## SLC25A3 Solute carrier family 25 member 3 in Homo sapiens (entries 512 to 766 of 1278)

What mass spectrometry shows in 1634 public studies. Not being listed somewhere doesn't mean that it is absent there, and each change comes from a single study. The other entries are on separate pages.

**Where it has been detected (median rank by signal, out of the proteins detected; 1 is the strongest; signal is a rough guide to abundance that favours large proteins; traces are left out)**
• esophageal epithelium | #280 of 2500 (1 study)
• CD3+ T cells | #310 of 3100 (1 study)
• small intestine epithelium | #170 of 890 (1 study)
• pancreatic duct-like organoids | #410 of 5200 (2 studies, 150 to 660)
• Ewing sarcoma xenograft tumors (Homo sapiens with Mus musculus) | #420 of 5600 (1 study)
• cerebellar cortex | #220 of 1500 (1 study)
• JeKo-1 cells | #420 of 5500 (1 study)
• WI-38 cells | #290 of 2500 (1 study)
• MOLM-13 cells | #400 of 4800 (4 studies, 210 to 540)
• U2OS cells | #400 of 4800 (20 studies, middle half 280 to 640)
• hESC-derived organoids | #490 of 7200 (1 study)
• meningioma | #270 of 2100 (1 study)
• SNU-C5 cells (Homo sapiens with Escherichia coli) | #560 of 9100 (1 study)
• H226 cells | #330 of 3100 (1 study)
• synovial fibroblasts | #450 of 6000 (1 study)
• skin fibroblasts | #380 of 4300 (8 studies, middle half 240 to 680)
• honeycomb cyst airway | #350 of 3500 (1 study)
• OCI-AML5 cells | #450 of 5900 (1 study)
• lung tumor | #400 of 4700 (5 studies, 230 to 960)
• MCF7 and T47D cells | #510 of 7400 (1 study)
• THP-1 cells (Homo sapiens with Mycobacterium marinum) | #320 of 3100 (1 study)
• SNU-423 cells | #480 of 6600 (1 study)
• prostate | #300 of 2500 (4 studies, 140 to 1100)
• peripheral blood leukocytes | #380 of 4100 (1 study)
• RS4;11 cells | #450 of 5800 (1 study)
• HCC38 cells | #180 of 960 (1 study)
• Huh1 cells | #450 of 5900 (2 studies, 280 to 630)
• NCI-H1650 cells | #340 of 3300 (1 study)
• BT-20 cells | #460 of 6000 (2 studies, 440 to 480)
• KBM-7 cells | #520 of 7500 (1 study)
• kidney | #310 of 2700 (10 studies, middle half 140 to 460)
• endometrial stromal cells | #210 of 1300 (1 study)
• pancreatic stroma | #270 of 2000 (1 study)
• HEL92.1.7 cells | #460 of 5800 (1 study)
• BJ-5ta cells | #490 of 6400 (1 study)
• HPB-ALL cells | #350 of 3200 (1 study)
• NB1 cells | #560 of 8300 (2 studies, 180 to 930)
• NT2 cells | #480 of 6100 (2 studies, 270 to 680)
• skin | #330 of 2900 (13 studies, middle half 270 to 550)
• SUP-T1 cells | #320 of 2700 (2 studies, 270 to 370)
• bronchial epithelial cells | #370 of 3700 (3 studies, 190 to 1200)
• maternal-fetal contact region | #210 of 1200 (1 study)
• breast tumor | #370 of 3700 (8 studies, middle half 210 to 470)
• blood | #360 of 3400 (1 study)
• amygdala | #260 of 1700 (1 study)
• CCRF-CEM cells | #370 of 3600 (1 study)
• SNU-C5 cells | #550 of 8000 (1 study)
• HFE cells | #250 of 1700 (1 study)
• AML cells | #470 of 5800 (4 studies, 140 to 610)
• choroid plexus organoids | #490 of 6300 (1 study)
• A549-hACE2 cells (Homo sapiens with Severe acute respiratory syndrome coronavirus 2) | #510 of 6700 (1 study)
• PLB-985 cells | #480 of 5900 (1 study)
• KARPAS-45 cells | #360 of 3400 (1 study)
• THP-1 macrophages (Homo sapiens with Vaccinia virus) | #530 of 7200 (1 study)
• bone marrow plasma cells | #440 of 4900 (2 studies, 240 to 650)
• LN-229 cells | #280 of 2000 (2 studies, 130 to 430)
• cortical organoids | #440 of 4800 (5 studies, 88 to 610)
• B-ALL cells | #270 of 1800 (1 study)
• endometrial organoids | #200 of 1100 (1 study)
• low-density neutrophils | #360 of 3200 (1 study)
• conventional CD4+ T cells | #340 of 3000 (1 study)
• EOL-1 cells | #480 of 5900 (1 study)
• LNCaP-abl cells | #270 of 1900 (1 study)
• HCCLM3 cells | #480 of 5800 (1 study)
• pancreatic tumor | #450 of 5100 (4 studies, 310 to 500)
• A549 cells (Homo sapiens with Simian adenovirus Y25 with Severe acute respiratory syndrome coronavirus 2) | #510 of 6400 (1 study)
• SU-DIPGXIII cells | #330 of 2600 (1 study)
• PL45 cells | #320 of 2500 (1 study)
• A549-hACE2 cells | #520 of 6700 (1 study)
• NCI-H929 cells | #590 of 8500 (1 study)
• HFFF2 cells | #520 of 6700 (1 study)
• coronary artery endothelial cells | #400 of 3900 (4 studies, 110 to 1700)
• intervertebral disc (Homo sapiens with Mycobacterium tuberculosis) | #240 of 1400 (1 study)
• SET-2 cells | #500 of 5900 (1 study)
• lens capsule | #170 of 680 (2 studies, 89 to 250)
• H1688 cells | #300 of 2200 (1 study)
• dermis | #330 of 2500 (2 studies, 220 to 440)
• temporal artery | #420 of 4200 (1 study)
• Caki-1 cells | #310 of 2200 (3 studies, 280 to 360)
• HFFF-TERT fibroblasts (Homo sapiens with Human betaherpesvirus 5) | #550 of 7000 (2 studies, 430 to 660)
• PeTa cells | #400 of 3700 (1 study)
• lung airway cells | #250 of 1500 (1 study)
• midbrain organoids | #440 of 4400 (2 studies, 260 to 610)
• breast cell lines | #320 of 2300 (1 study)
• acute myeloid leukemia cells | #430 of 4300 (1 study)
• stem cell-derived islets | #450 of 4700 (1 study)
• endothelial cells | #340 of 2700 (2 studies, 200 to 480)
• premotor cortex | #400 of 3700 (1 study)
• ovary | #400 of 3600 (2 studies, 320 to 490)
• SW48 cells | #390 of 3400 (1 study)
• T2 cells | #460 of 4700 (1 study)
• U-87 MG cells | #480 of 5200 (4 studies, 91 to 820)
• ABC-1 cells | #390 of 3300 (1 study)
• NCH82 cells | #340 of 2600 (1 study)
• hippocampal graft (Homo sapiens with Mus musculus) | #600 of 7600 (1 study)
• thymus | #380 of 3100 (1 study)
• myotubes | #350 of 2500 (3 studies, 28 to 350)
• ACH-3P cells | #360 of 2600 (1 study)
• U251 cells | #510 of 5400 (3 studies, 74 to 740)
• colon mucosa | #430 of 3700 (4 studies, 300 to 450)
• Hs 578T cells | #530 of 5800 (1 study)
• EBC-1 cells | #500 of 5000 (2 studies, 91 to 900)
• LOUCY cells | #430 of 3600 (1 study)
• monocyte-derived dendritic cells | #330 of 2100 (1 study)
• ileum | #420 of 3500 (1 study)
• colon cancer cells | #560 of 6100 (1 study)
• alveoli | #270 of 1400 (1 study)
• urothelial tumor cells | #430 of 3700 (1 study)
• lentoid bodies | #670 of 8700 (1 study)
• neural stem cell spheroids | #370 of 2600 (1 study)
• medulla oblongata | #390 of 2900 (1 study)
• skull bone marrow | #480 of 4300 (1 study)
• HLE-B3 cells | #490 of 4600 (1 study)
• SCC13 cells | #480 of 4400 (1 study)
• urothelial tumoroids | #450 of 3800 (1 study)
• pelvis | #540 of 5400 (1 study)
• iPSC-derived neural stem cells (Homo sapiens with Zika virus) | #280 of 1500 (1 study)
• lung fibroblasts on scaffold | #140 of 390 (1 study)
• HSB-2 cells | #420 of 3300 (1 study)
• hTERT RPE-1 cells | #620 of 7100 (3 studies, 300 to 2200)
• adipose-derived stem cells | #410 of 3100 (1 study)
• liver microtissues | #270 of 1300 (1 study)
• subcutaneous adipose tissue | #410 of 3100 (4 studies, 150 to 1000)
• renal proximal tubular epithelial cells | #640 of 7500 (1 study)
• 1321N1 cells | #770 of 11000 (1 study)
• BJ fibroblasts | #370 of 2500 (1 study)
• testis | #460 of 3900 (2 studies, 430 to 500)
• internal thoracic artery endothelial cells | #410 of 3000 (1 study)
• activated CD4+ T cells | #440 of 3400 (1 study)
• femoral artery | #450 of 3600 (1 study)
• fibroblastic foci | #340 of 2000 (2 studies, 280 to 390)
• UT-7 cells | #580 of 5900 (1 study)
• HFF-1 cells (Homo sapiens with Monkeypox virus) | #420 of 3000 (1 study)
• tumor-associated macrophages | #520 of 4700 (2 studies, 360 to 680)
• induced regulatory T cells | #450 of 3500 (1 study)
• Purkinje cells | #440 of 3400 (1 study)
• MKN cells | #360 of 2200 (1 study)
• TT cells | #690 of 8100 (1 study)
• SUIT-2 cells | #370 of 2300 (2 studies, 310 to 420)
• N/TERT keratinocytes | #530 of 4700 (1 study)
• mature scar | #290 of 1400 (1 study)
• neuroblastoma cells | #400 of 2700 (2 studies, 160 to 650)
• urothelial cells | #670 of 7500 (1 study)
• KMS-34 cells | #530 of 4700 (1 study)
• MM.1S cells | #590 of 5600 (8 studies, middle half 270 to 1200)
• gastric tumor stroma | #310 of 1500 (1 study)
• ERα-CALUX cells | #540 of 4700 (1 study)
• colon submucosa/wall | #430 of 3000 (1 study)
• trophectoderm stem cells | #430 of 3000 (1 study)
• renal proximal tubular epithelial cells (Homo sapiens with BK polyomavirus) | #680 of 7500 (1 study)
• fibroblasts (Homo sapiens with human cytomegalovirus) | #640 of 6600 (1 study)
• iPSC-derived neural stem cells | #310 of 1500 (1 study)
• SK-N-SH cells | #460 of 3300 (1 study)
• kidney tubules | #560 of 5000 (1 study)
• gingiva | #300 of 1400 (1 study)
• Hs 766T cells | #390 of 2400 (2 studies, 260 to 520)
• Huh7 cells (Homo sapiens with Severe acute respiratory syndrome coronavirus 2) | #610 of 5900 (2 studies, 73 to 1100)
• MOLT-16 cells | #460 of 3400 (1 study)
• ALL-SIL cells | #460 of 3300 (1 study)
• frontal cortex | #480 of 3700 (5 studies, 68 to 1200)
• MOLT-4 cells | #600 of 5600 (2 studies, 490 to 710)
• sensorimotor cortex | #450 of 3200 (1 study)
• HGEK-16 gingival keratinocytes (Homo sapiens with Aggregatibacter actinomycetemcomitans) | #460 of 3300 (1 study)
• ECRF24 cells | #460 of 3300 (1 study)
• amnion | #370 of 2100 (1 study)
• GP2d cells | #640 of 6200 (1 study)
• skin organoid epidermis | #680 of 7100 (1 study)
• Burkitt lymphoma tumor | #560 of 4900 (1 study)
• OE33 cells | #550 of 4600 (2 studies, 260 to 840)
• SK-OV-3 cells | #540 of 4400 (4 studies, 85 to 1500)
• MDA-MB-468 cells | #610 of 5600 (5 studies, 220 to 840)
• skin-derived mast cells | #520 of 4100 (1 study)
• iPSC-derived retinal pigment epithelium | #710 of 7600 (1 study)
• A549 cells (Homo sapiens with Severe acute respiratory syndrome coronavirus 2) | #530 of 4100 (4 studies, 220 to 780)
• lung | #460 of 3100 (11 studies, middle half 290 to 560)
• CFPAC-1 cells | #390 of 2200 (2 studies, 340 to 440)
• synovial membrane | #700 of 7000 (1 study)
• P12-ICHIKAWA cells | #480 of 3300 (1 study)
• CD34+ hematopoietic stem/progenitor cells | #700 of 7000 (1 study)
• A-498 cells | #610 of 5300 (2 studies, 520 to 710)
• air-liquid interface bronchial epithelial cultures (Homo sapiens with Rhinovirus C) | #370 of 1900 (1 study)
• WPMY-1 cells | #470 of 3100 (1 study)
• QH cells | #500 of 3500 (1 study)
• urothelial cells (Homo sapiens with BK polyomavirus) | #740 of 7500 (1 study)
• SK-N-SH cells (Homo sapiens with West Nile virus) | #480 of 3200 (1 study)
• Expi293F cells | #500 of 3400 (1 study)
• carotid artery | #400 of 2200 (1 study)
• epidermis | #370 of 1900 (5 studies, 200 to 740)
• iPSC-derived neural stem cells (Homo sapiens with Dengue virus) | #330 of 1500 (1 study)
• LS1034 cells | #760 of 7900 (1 study)
• vertebra | #650 of 5700 (1 study)
• RPTEC/TERT1 cells | #500 of 3300 (2 studies, 480 to 520)
• nasal mucosa | #430 of 2400 (2 studies, 350 to 500)
• blood neutrophils | #540 of 3800 (9 studies, middle half 440 to 660)
• thyroid | #380 of 1900 (3 studies, 100 to 770)
• iPSC-derived myoblasts | #660 of 5700 (1 study)
• duodenum | #340 of 1500 (1 study)
• SKM-1 cells | #680 of 6000 (1 study)
• pancreatic ductal adenocarcinoma cells | #330 of 1400 (1 study)
• embryoid bodies | #740 of 7200 (1 study)
• SK-N-SH cells (Homo sapiens with Japanese encephalitis virus) | #490 of 3200 (1 study)
• Caki-2 cells | #500 of 3300 (1 study)
• H9 embryonic stem cells | #590 of 4600 (1 study)
• HPAC cells | #430 of 2400 (3 studies, 280 to 700)
• OECM-1 cells | #720 of 6700 (1 study)
• PL-21 cells | #670 of 5700 (1 study)
• appendix | #400 of 2000 (1 study)
• sural nerve | #270 of 920 (1 study)
• dorsolateral prefrontal cortex | #470 of 2800 (1 study)
• bone marrow stromal stem cells | #540 of 3700 (1 study)
• pluripotent stem cell-derived neurons | #570 of 4100 (1 study)
• HFF cells infected with parasites (Toxoplasma gondii with Homo sapiens) | #570 of 4000 (1 study)
• seminal vesicle | #380 of 1800 (1 study)
• HFFF-TERT fibroblasts (Homo sapiens with Vaccinia virus) | #750 of 6900 (2 studies, 690 to 810)
• HaCaT cells | #450 of 2500 (9 studies, middle half 260 to 550)
• Patu-T cells | #480 of 2800 (1 study)
• iris | #480 of 2800 (1 study)
• breast | #460 of 2600 (5 studies, 300 to 1100)
• bone marrow reticulocytes | #380 of 1700 (1 study)
• MRC-5 cells (Homo sapiens with Simian adenovirus Y25 with Severe acute respiratory syndrome coronavirus 2) | #700 of 5900 (1 study)
• neutrophils | #520 of 3200 (3 studies, 470 to 1100)
• visceral adipose tissue | #440 of 2300 (3 studies, 240 to 720)
• C1R cells | #440 of 2200 (1 study)
• UM-UC-3 cells | #600 of 4100 (2 studies, 290 to 910)
• tonsil | #560 of 3600 (2 studies, 530 to 580)
• KGN cells | #600 of 4100 (3 studies, 520 to 770)
• circulating osteoprogenitor cells | #500 of 2900 (1 study)
• middle temporal gyrus | #540 of 3200 (1 study)
• gingival crevicular fluid (Homo sapiens with microbial community) | #470 of 2500 (1 study)
• meninges | #500 of 2800 (2 studies, 140 to 870)
• 786-O cells | #390 of 1600 (3 studies, 240 to 410)
• VM-Cub-1 cells | #470 of 2400 (1 study)
• LM3 cells | #700 of 5300 (1 study)
• B cells | #520 of 2900 (3 studies, 50 to 810)
• TEX cells | #800 of 6800 (1 study)
• OMM2.5 cells | #570 of 3400 (1 study)
• Tig120 fibroblasts | #580 of 3500 (1 study)
• HFFF-TERT fibroblasts | #820 of 6900 (2 studies, 800 to 840)
• JJN-3 cells | #910 of 8400 (1 study)
• tear fluid | #500 of 2600 (2 studies, 360 to 630)
• coronary artery smooth muscle cells | #590 of 3600 (2 studies, 590 to 600)
• Flp-In 293 cells | #870 of 7700 (1 study)
• stool | #190 of 370 (1 study)
• OCI-Ly1 cells | #890 of 7900 (1 study)
• hCMEC/D3 cells | #740 of 5500 (2 studies, 150 to 1300)
• RC-K8 cells | #890 of 7800 (1 study)
• MRC-5 cells | #600 of 3500 (3 studies, 360 to 640)
• arterial media | #260 of 670 (1 study)
• MO3.13 cells | #430 of 1800 (4 studies, 310 to 1300)
• myoblasts (Homo sapiens with Zika virus) | #580 of 3300 (1 study)
• breast lobules | #300 of 900 (1 study)
• ovarian clear cell carcinoma cells | #800 of 6100 (1 study)
• chorionic villi | #350 of 1100 (2 studies, 330 to 370)
• leukocytes | #310 of 880 (1 study)
• HBLAK cells | #520 of 2400 (1 study)